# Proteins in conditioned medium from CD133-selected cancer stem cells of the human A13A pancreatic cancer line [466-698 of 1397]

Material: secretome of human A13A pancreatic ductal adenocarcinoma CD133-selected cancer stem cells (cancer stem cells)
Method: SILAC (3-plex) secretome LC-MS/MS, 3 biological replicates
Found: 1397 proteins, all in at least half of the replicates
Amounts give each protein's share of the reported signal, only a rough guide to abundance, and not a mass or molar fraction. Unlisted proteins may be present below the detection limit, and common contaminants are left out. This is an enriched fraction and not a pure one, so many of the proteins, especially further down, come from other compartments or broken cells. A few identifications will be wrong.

466. DCTN2, Dynactin subunit 2 [260 ppm, usual location: cytoplasm and cytoskeleton]
467. UBA2, SUMO-activating enzyme subunit 2 [260 ppm, usual location: cytoplasm and nucleus]
468. RPL34, Large ribosomal subunit protein eL34 [260 ppm, usual location: cytoplasm and cytosol]
469. RTN4, Reticulon-4 [260 ppm, usual location: endoplasmic reticulum and cell membrane]
470. PAICS, Bifunctional phosphoribosylaminoimidazole carboxylase/phosphoribosylaminoimidazole succinocarboxamide synthetase [260 ppm]
471. KARS1, Lysine--tRNA ligase [260 ppm, usual location: cytoplasm and cytosol]
472. DDX1, ATP-dependent RNA helicase DDX1 [260 ppm, usual location: nucleus and cytoplasm]
473. NACA, Nascent polypeptide-associated complex subunit alpha [260 ppm, usual location: cytoplasm and nucleus]
474. PSME2, Proteasome activator complex subunit 2 [260 ppm]
475. MAGOH/MAGOHB, Protein mago nashi homolog [260 ppm, usual location: nucleus and cytoplasm]
476. CBX3, Chromobox protein homolog 3 [260 ppm, usual location: nucleus]
477. RANGAP1, Ran GTPase-activating protein 1 [260 ppm, usual location: cytoplasm and nucleus]
478. SEC23B, Protein transport protein Sec23B [260 ppm, usual location: cytoplasmic vesicle and copii-coated vesicle membrane]
479. IDH3A, Isocitrate dehydrogenase [NAD] subunit alpha, mitochondrial [260 ppm, usual location: mitochondrion]
480. SF3B3, Splicing factor 3B subunit 3 [250 ppm, usual location: nucleus]
481. DNAJC9, DnaJ homolog subfamily C member 9 [250 ppm, usual location: nucleus and cytoplasm]
482. TOP1, DNA topoisomerase 1 [250 ppm, usual location: nucleus and nucleolus]
483. GSTO1, Glutathione S-transferase omega-1 [250 ppm, usual location: cytoplasm and cytosol]
484. DHCR24, Delta(24)-sterol reductase [250 ppm, usual location: endoplasmic reticulum and Golgi]
485. CTNNA1, Catenin alpha-1 [250 ppm, usual location: cytoplasm and cytoskeleton]
486. PSMD13, 26S proteasome non-ATPase regulatory subunit 13 [250 ppm]
487. ZNF207, BUB3-interacting and GLEBS motif-containing protein ZNF207 [250 ppm, usual location: nucleus and chromosome]
488. EML4, Echinoderm microtubule-associated protein-like 4 [250 ppm, usual location: cytoplasm and cytoskeleton]
489. PPT1, Palmitoyl-protein thioesterase 1 [250 ppm, usual location: lysosome and secreted]
490. SLC7A5, Large neutral amino acids transporter small subunit 1 [240 ppm, usual location: apical cell membrane and cell membrane]
491. PSMB6, Proteasome subunit beta type-6 [240 ppm, usual location: cytoplasm and nucleus]
492. MARS1, Methionine--tRNA ligase, cytoplasmic [240 ppm, usual location: cytoplasm and cytosol]
493. SF1, Splicing factor 1 [240 ppm, usual location: nucleus]
494. RPL28, Large ribosomal subunit protein eL28 [240 ppm, usual location: cytoplasm]
495. RARS1, Arginine--tRNA ligase, cytoplasmic [240 ppm, usual location: cytoplasm and cytosol]
496. ACSL3, Fatty acid CoA ligase Acsl3 [240 ppm, usual location: mitochondrion and peroxisome]
497. WARS1, Tryptophan--tRNA ligase, cytoplasmic [240 ppm, usual location: cytoplasm]
498. CS, Citrate synthase, mitochondrial [240 ppm, usual location: mitochondrion]
499. YWHAH, 14-3-3 protein eta [240 ppm]
500. LRRC59, Leucine-rich repeat-containing protein 59 [240 ppm, usual location: microsome membrane and endoplasmic reticulum]
501. RPS27, Small ribosomal subunit protein eS27 [240 ppm, usual location: cytoplasm and nucleus]
502. BLMH, Bleomycin hydrolase [240 ppm, usual location: cytoplasm and cytoplasmic granule]
503. GNAS, Guanine nucleotide-binding protein G(s) subunit alpha isoforms XLas [240 ppm, usual location: cell membrane and apical cell membrane]
504. EEF1B2, Elongation factor 1-beta [230 ppm]
505. PRPF8, Pre-mRNA-processing-splicing factor 8 [230 ppm, usual location: nucleus]
506. CTSA, Lysosomal protective protein [230 ppm, usual location: lysosome]
507. RAB14, Ras-related protein Rab-14 [230 ppm, usual location: recycling endosome and early endosome membrane]
508. CDC37, Hsp90 co-chaperone Cdc37 [230 ppm, usual location: cytoplasm]
509. PSMB4, Proteasome subunit beta type-4 [230 ppm, usual location: cytoplasm and nucleus]
510. GRN, Progranulin [230 ppm, usual location: secreted and lysosome]
511. GMDS, GDP-mannose 4,6 dehydratase [230 ppm]
512. TPD52, Tumor protein D52 [230 ppm]
513. PSMC2, 26S proteasome regulatory subunit 7 [230 ppm, usual location: cytoplasm]
514. CSRP1, Cysteine and glycine-rich protein 1 [230 ppm, usual location: nucleus]
515. PSMD2, 26S proteasome non-ATPase regulatory subunit 2 [220 ppm]
516. STC2, Stanniocalcin-2 [220 ppm, usual location: secreted]
517. LMAN2, Vesicular integral-membrane protein VIP36 [220 ppm, usual location: endoplasmic reticulum and Golgi]
518. AK1, Adenylate kinase isoenzyme 1 [220 ppm, usual location: cytoplasm]
519. TMPO, Lamina-associated polypeptide 2, isoform alpha [220 ppm, usual location: nucleus and chromosome]
520. SRSF10/SRSF12, Serine/arginine-rich splicing factor 10 [220 ppm, usual location: nucleus and cytoplasm]
521. CDH1, Cadherin-1 [220 ppm, usual location: cell junction and adherens junction]
522. HNRNPH3, Heterogeneous nuclear ribonucleoprotein H3 [220 ppm, usual location: nucleus]
523. SRSF7, Serine/arginine-rich splicing factor 7 [220 ppm, usual location: nucleus and cytoplasm]
524. ACTR2, Actin-related protein 2 [220 ppm, usual location: cytoplasm and cytoskeleton]
525. CTSZ, Cathepsin Z [220 ppm, usual location: lysosome]
526. PLS3, Plastin-3 [220 ppm, usual location: cytoplasm]
527. RHOA/RHOC, Transforming protein RhoA [220 ppm, usual location: cell membrane and cytoplasm]
528. PSMC6, 26S proteasome regulatory subunit 10B [210 ppm, usual location: cytoplasm and nucleus]
529. ARCN1, Coatomer subunit delta [210 ppm, usual location: cytoplasm and Golgi]
530. UBE2N/UBE2NL, Ubiquitin-conjugating enzyme E2 N [210 ppm, usual location: nucleus and cytoplasm]
531. RUVBL1, RuvB-like 1 [210 ppm, usual location: nucleus and nucleoplasm]
532. ARPC2, Actin-related protein 2/3 complex subunit 2 [210 ppm, usual location: cytoplasm and cytoskeleton]
533. MRTO4, mRNA turnover protein 4 homolog [210 ppm, usual location: nucleus and nucleolus]
534. RO60, RNA-binding protein RO60 [210 ppm, usual location: cytoplasm]
535. RAB11A/RAB11B, Ras-related protein Rab-11A [210 ppm, usual location: cell membrane and endosome membrane]
536. ABCF1, ATP-binding cassette sub-family F member 1 [210 ppm, usual location: cytoplasm and nucleus]
537. SERPINB6, Serpin B6 [210 ppm, usual location: cytoplasm]
538. CCN2, CCN family member 2 [210 ppm, usual location: secreted and extracellular space]
539. ADI1, Acireductone dioxygenase [210 ppm, usual location: cytoplasm and nucleus]
540. PITPNB, Phosphatidylinositol transfer protein beta isoform [200 ppm, usual location: Golgi and endoplasmic reticulum]
541. PSMD1, 26S proteasome non-ATPase regulatory subunit 1 [200 ppm]
542. PRDX5, Peroxiredoxin-5, mitochondrial [200 ppm, usual location: mitochondrion and cytoplasm]
543. KTN1, Kinectin [200 ppm, usual location: endoplasmic reticulum]
544. RAB2A/RAB2B, Ras-related protein Rab-2A [200 ppm, usual location: endoplasmic reticulum and melanosome]
545. BZW2, eIF5-mimic protein 1 [200 ppm, usual location: cytoplasm]
546. SMOC2, SPARC-related modular calcium-binding protein 2 [200 ppm, usual location: secreted and extracellular space]
547. PPP1CA, Serine/threonine-protein phosphatase PP1-alpha catalytic subunit [200 ppm, usual location: cytoplasm and nucleus]
548. NSF, Vesicle-fusing ATPase [200 ppm, usual location: cytoplasm]
549. RPL24, Large ribosomal subunit protein eL24 [200 ppm, usual location: cytoplasm]
550. SNRPD3, Small nuclear ribonucleoprotein Sm D3 [200 ppm, usual location: cytoplasm and cytosol]
551. PYGB, Glycogen phosphorylase, brain form [200 ppm]
552. CHLSN, Protein cholesin [190 ppm, usual location: secreted]
553. SNRNP70, U1 small nuclear ribonucleoprotein 70 kDa [190 ppm, usual location: nucleus and nucleoplasm]
554. H1-2/H1-4/H1-3, Histone H1.2 [190 ppm, usual location: nucleus and chromosome]
555. RPS17, Small ribosomal subunit protein eS17 [190 ppm, usual location: cytoplasm and nucleus]
556. PPL, Periplakin [190 ppm, usual location: cell junction and desmosome]
557. NSFL1C, NSFL1 cofactor p47 [190 ppm, usual location: nucleus and Golgi]
558. GSR, Glutathione reductase, mitochondrial [190 ppm, usual location: mitochondrion and cytoplasm]
559. PSMD3, 26S proteasome non-ATPase regulatory subunit 3 [190 ppm]
560. ACAT2, Acetyl-CoA acetyltransferase, cytosolic [190 ppm, usual location: cytoplasm and cytosol]
561. OAT, Ornithine aminotransferase, mitochondrial [190 ppm, usual location: mitochondrion]
562. PPP2R1A, Serine/threonine-protein phosphatase 2A 65 kDa regulatory subunit A alpha isoform [190 ppm, usual location: cytoplasm and nucleus]
563. HADHA, Trifunctional enzyme subunit alpha, mitochondrial [190 ppm, usual location: mitochondrion]
564. QSOX2, Sulfhydryl oxidase 2 [180 ppm, usual location: membrane and secreted]
565. LSR, Lipolysis-stimulated lipoprotein receptor [180 ppm, usual location: cell membrane and cell junction]
566. IDI1, Isopentenyl-diphosphate Delta-isomerase 1 [180 ppm, usual location: peroxisome]
567. EWSR1, RNA-binding protein EWS [180 ppm, usual location: nucleus and cytoplasm]
568. BZW1, eIF5-mimic protein 2 [180 ppm]
569. SRM, Spermidine synthase [180 ppm]
570. CBR1, Carbonyl reductase [NADPH] 1 [180 ppm, usual location: cytoplasm]
571. MAP4, Microtubule-associated protein 4 [170 ppm, usual location: cytoplasm and cytoskeleton]
572. BCLAF1, Bcl-2-associated transcription factor 1 [170 ppm, usual location: cytoplasm and nucleus]
573. STRAP, Serine-threonine kinase receptor-associated protein [170 ppm, usual location: cytoplasm and nucleus]
574. VDAC2, Non-selective voltage-gated ion channel VDAC2 [170 ppm, usual location: mitochondrion and membrane]
575. PRDX6, Peroxiredoxin-6 [170 ppm, usual location: cytoplasm and lysosome]
576. SNRPA, U1 small nuclear ribonucleoprotein A [170 ppm, usual location: nucleus]
577. CHD4, Chromodomain-helicase-DNA-binding protein 4 [170 ppm, usual location: nucleus and cytoplasm]
578. PFN2, Profilin [170 ppm]
579. DAG1, Dystroglycan 1 [170 ppm, usual location: secreted and extracellular space]
580. PRDX3, Thioredoxin-dependent peroxide reductase, mitochondrial [170 ppm, usual location: mitochondrion and cytoplasm]
581. FEN1, Flap endonuclease 1 [170 ppm, usual location: nucleus and nucleolus]
582. CCDC124, Coiled-coil domain-containing protein 124 [170 ppm, usual location: cytoplasm and cytoskeleton]
583. MYO1C, Unconventional myosin-Ic [170 ppm, usual location: cytoplasm and nucleus]
584. PNPO, Pyridoxine-5'-phosphate oxidase [170 ppm]
585. THRAP3, Thyroid hormone receptor-associated protein 3 [170 ppm, usual location: nucleus and nucleoplasm]
586. EPS15L1, Epidermal growth factor receptor substrate 15-like 1 [170 ppm, usual location: cell membrane and nucleus]
587. VARS1, Valine--tRNA ligase [170 ppm]
588. CTNND1, Catenin delta-1 [170 ppm, usual location: cell junction and adherens junction]
589. KDELR2, ER lumen protein-retaining receptor 2 [160 ppm, usual location: endoplasmic reticulum and Golgi]
590. HDGFL3, Hepatoma-derived growth factor-related protein 3 [160 ppm, usual location: nucleus]
591. GDI1, Rab GDP dissociation inhibitor alpha [160 ppm, usual location: cytoplasm and Golgi]
592. SIL1, Nucleotide exchange factor SIL1 [160 ppm, usual location: endoplasmic reticulum]
593. SRSF9, Serine/arginine-rich splicing factor 9 [160 ppm, usual location: nucleus]
594. SLC38A2, Sodium-coupled neutral amino acid symporter 2 [160 ppm, usual location: cell membrane]
595. GNA11, Guanine nucleotide-binding protein subunit alpha-11 [160 ppm, usual location: cell membrane and cytoplasm]
596. EPCAM, Epithelial cell adhesion molecule [160 ppm, usual location: lateral cell membrane and cell junction]
597. DDX17, Probable ATP-dependent RNA helicase DDX17 [160 ppm, usual location: nucleus and nucleolus]
598. RPS5, Small ribosomal subunit protein uS7 [160 ppm, usual location: cytoplasm and nucleus]
599. ALYREF, THO complex subunit 4 [160 ppm, usual location: nucleus and cytoplasm]
600. SHMT1, Serine hydroxymethyltransferase, cytosolic [160 ppm, usual location: cytoplasm]
601. SRRT, Serrate RNA effector molecule homolog [160 ppm, usual location: nucleus and nucleoplasm]
602. SMARCE1, SWI/SNF-related matrix-associated actin-dependent regulator of chromatin subfamily E member 1 [160 ppm, usual location: nucleus]
603. VEGFA, Vascular endothelial growth factor A [160 ppm]
604. SNRPD2, Small nuclear ribonucleoprotein Sm D2 [160 ppm, usual location: cytoplasm and cytosol]
605. TCERG1, Transcription elongation regulator 1 [160 ppm, usual location: nucleus]
606. UPF1, Regulator of nonsense transcripts 1 [160 ppm, usual location: cytoplasm and p-body]
607. CSNK2B, Casein kinase II subunit beta [160 ppm, usual location: nucleus]
608. RUVBL2, RuvB-like 2 [160 ppm, usual location: nucleus and nucleoplasm]
609. NNT, NAD(P) transhydrogenase, mitochondrial [160 ppm, usual location: mitochondrion]
610. BCCIP, BRCA2 and CDKN1A-interacting protein [160 ppm, usual location: nucleus and cytoplasm]
611. PSMC3, 26S proteasome regulatory subunit 6A [160 ppm, usual location: cytoplasm and nucleus]
612. SF3A1, Splicing factor 3A subunit 1 [150 ppm, usual location: nucleus]
613. EIF3F, Eukaryotic translation initiation factor 3 subunit F [150 ppm, usual location: cytoplasm]
614. USO1, General vesicular transport factor p115 [150 ppm, usual location: cytoplasm and cytosol]
615. IGFBP5, Insulin-like growth factor-binding protein 5 [150 ppm, usual location: secreted and cytoplasm]
616. EIF3I, Eukaryotic translation initiation factor 3 subunit I [150 ppm, usual location: cytoplasm]
617. SERPINE1, Plasminogen activator inhibitor 1 [150 ppm, usual location: secreted]
618. RANBP2, E3 SUMO-protein ligase RanBP2 [150 ppm, usual location: nucleus and nuclear pore complex]
619. TUBA1A, Tubulin alpha-1A chain [150 ppm, usual location: cytoplasm and cytoskeleton]
620. RNPEP, Aminopeptidase B [150 ppm, usual location: secreted]
621. G3BP1, Ras GTPase-activating protein-binding protein 1 [150 ppm, usual location: cytoplasm and cytosol]
622. ITPA, Inosine triphosphate pyrophosphatase [150 ppm, usual location: cytoplasm]
623. CTSL, Procathepsin L [150 ppm, usual location: lysosome and apical cell membrane]
624. MYO1B, Unconventional myosin-Ib [150 ppm]
625. HSD17B10, 3-hydroxyacyl-CoA dehydrogenase type-2 [150 ppm, usual location: mitochondrion]
626. EIF3G, Eukaryotic translation initiation factor 3 subunit G [150 ppm, usual location: cytoplasm and nucleus]
627. THUMPD1, THUMP domain-containing protein 1 [150 ppm]
628. LAMB1, Laminin subunit beta-1 [150 ppm, usual location: secreted and extracellular space]
629. TJP2, Tight junction protein 2 [150 ppm, usual location: cell junction and adherens junction]
630. PSMD11, 26S proteasome non-ATPase regulatory subunit 11 [150 ppm, usual location: nucleus and cytoplasm]
631. CLSTN2, Calsyntenin-2 [150 ppm, usual location: postsynaptic cell membrane and endoplasmic reticulum]
632. CLTA, Clathrin light chain A [150 ppm, usual location: cytoplasmic vesicle membrane and membrane]
633. RSL1D1, Ribosomal L1 domain-containing protein 1 [140 ppm, usual location: nucleus and nucleolus]
634. ALDH1A1, Aldehyde dehydrogenase 1A1 [140 ppm, usual location: cytoplasm and cytosol]
635. SCP2, Sterol carrier protein 2 [140 ppm, usual location: peroxisome and cytoplasm]
636. DCTPP1, dCTP pyrophosphatase 1 [140 ppm, usual location: mitochondrion and nucleus]
637. FST, Follistatin [140 ppm, usual location: secreted and nucleus]
638. HLA-B, HLA class I histocompatibility antigen, B alpha chain [140 ppm, usual location: cell membrane and endoplasmic reticulum]
639. HARS1, Histidine--tRNA ligase, cytoplasmic [140 ppm, usual location: cytoplasm]
640. EIF3L, Eukaryotic translation initiation factor 3 subunit L [140 ppm, usual location: cytoplasm]
641. PSMB2, Proteasome subunit beta type-2 [140 ppm, usual location: cytoplasm and nucleus]
642. PSMC1, 26S proteasome regulatory subunit 4 [140 ppm, usual location: cytoplasm and nucleus]
643. RPS12, Small ribosomal subunit protein eS12 [140 ppm, usual location: cytoplasm and nucleus]
644. MYH14, Myosin-14 [140 ppm]
645. TXLNA, Alpha-taxilin [140 ppm]
646. SRPRB, Signal recognition particle receptor subunit beta [140 ppm, usual location: endoplasmic reticulum]
647. HK1, Hexokinase-1 [140 ppm, usual location: mitochondrion and cytoplasm]
648. CORO1A, Coronin-1A [140 ppm, usual location: cytoplasm and cytoskeleton]
649. RPL36AL/RPL36A, Ribosomal protein eL42-like [140 ppm, usual location: cytoplasm]
650. FAM98B, Protein FAM98B [140 ppm, usual location: nucleus and cytoplasm]
651. UGGT1, UDP-glucose:glycoprotein glucosyltransferase 1 [140 ppm, usual location: endoplasmic reticulum]
652. SERPINH1, Serpin H1 [140 ppm, usual location: endoplasmic reticulum]
653. PLOD1, Procollagen-lysine,2-oxoglutarate 5-dioxygenase 1 [140 ppm, usual location: rough endoplasmic reticulum membrane]
654. PFKM, ATP-dependent 6-phosphofructokinase, muscle type [140 ppm, usual location: cytoplasm]
655. PUF60, Poly(U)-binding-splicing factor PUF60 [140 ppm, usual location: nucleus]
656. PDCD6IP, Programmed cell death 6-interacting protein [130 ppm, usual location: cytoplasm and cytosol]
657. DDX3X, ATP-dependent RNA helicase DDX3X [130 ppm]
658. NCBP1, Nuclear cap-binding protein subunit 1 [130 ppm, usual location: nucleus and cytoplasm]
659. SNRPE, Small nuclear ribonucleoprotein E [130 ppm, usual location: cytoplasm and cytosol]
660. IPO5, Importin-5 [130 ppm, usual location: cytoplasm and nucleus]
661. PCBP2, Poly(rC)-binding protein 2 [130 ppm, usual location: nucleus and cytoplasm]
662. RPL35, Large ribosomal subunit protein uL29 [130 ppm, usual location: cytoplasm]
663. GLO1, Lactoylglutathione lyase [130 ppm]
664. PSMC5, 26S proteasome regulatory subunit 8 [130 ppm, usual location: cytoplasm and nucleus]
665. RTCB, RNA-splicing ligase RtcB homolog [130 ppm, usual location: nucleus and cytoplasm]
666. SARS1, Serine--tRNA ligase, cytoplasmic [130 ppm, usual location: cytoplasm and nucleus]
667. CTHRC1, Collagen triple helix repeat-containing protein 1 [130 ppm, usual location: secreted and extracellular space]
668. RPS28, Small ribosomal subunit protein eS28 [130 ppm, usual location: cytoplasm and cytosol]
669. EIF4A3, Eukaryotic initiation factor 4A-III [130 ppm, usual location: nucleus and cytoplasm]
670. PSMD7, 26S proteasome non-ATPase regulatory subunit 7 [130 ppm]
671. SMARCC1, SWI/SNF complex subunit SMARCC1 [130 ppm, usual location: nucleus and cytoplasm]
672. TTN, Titin [130 ppm, usual location: cytoplasm and nucleus]
673. SLC25A3, Solute carrier family 25 member 3 [130 ppm, usual location: mitochondrion]
674. RPS19, Small ribosomal subunit protein eS19 [130 ppm, usual location: cytoplasm and nucleus]
675. AIMP2, Aminoacyl tRNA synthase complex-interacting multifunctional protein 2 [130 ppm, usual location: cytoplasm and cytosol]
676. HACD3, Very-long-chain (3R)-3-hydroxyacyl-CoA dehydratase 3 [130 ppm, usual location: endoplasmic reticulum]
677. PPP3CA/PPP3CB/PPP3CC, Protein phosphatase 3 catalytic subunit alpha [130 ppm, usual location: cytoplasm and cell membrane]
678. ANXA5, Annexin A5 [130 ppm]
679. TRIP13, Pachytene checkpoint protein 2 homolog [130 ppm]
680. TIMP1, Metalloproteinase inhibitor 1 [130 ppm, usual location: secreted]
681. DYNLL1/DYNLL2, Dynein light chain 1, cytoplasmic [130 ppm, usual location: cytoplasm and cytoskeleton]
682. GSTM3, Glutathione S-transferase Mu 3 [130 ppm, usual location: cytoplasm]
683. GART, Trifunctional purine biosynthetic protein adenosine-3 [130 ppm]
684. AP2B1, AP-2 complex subunit beta [130 ppm, usual location: cell membrane and membrane]
685. ARPC1A, Actin related protein 2/3 complex subunit 1A [130 ppm]
686. TFRC, Transferrin receptor protein 1 [120 ppm, usual location: cell membrane and melanosome]
687. ADSS2, Adenylosuccinate synthetase isozyme 2 [120 ppm, usual location: cytoplasm and mitochondrion]
688. GLRX3, Glutaredoxin-3 [120 ppm, usual location: cytoplasm and cytosol]
689. EIF2A, Eukaryotic translation initiation factor 2A [120 ppm]
690. SRSF5, Serine/arginine-rich splicing factor 5 [120 ppm, usual location: nucleus]
691. VPS35, Vacuolar protein sorting-associated protein 35 [120 ppm, usual location: cytoplasm and membrane]
692. ARF4, ADP-ribosylation factor 4 [120 ppm, usual location: Golgi and membrane]
693. RPS24, Small ribosomal subunit protein eS24 [120 ppm, usual location: cytoplasm and nucleus]
694. MANF, Mesencephalic astrocyte-derived neurotrophic factor [120 ppm, usual location: secreted and endoplasmic reticulum]
695. DNAJB1, DnaJ homolog subfamily B member 1 [120 ppm, usual location: cytoplasm and nucleus]
696. RAB11FIP1, Rab11 family-interacting protein 1 [120 ppm, usual location: recycling endosome and cytoplasmic vesicle]
697. SMOC1, SPARC-related modular calcium-binding protein 1 [120 ppm, usual location: secreted and extracellular space]
698. SMARCC2, SWI/SNF complex subunit SMARCC2 [120 ppm, usual location: nucleus]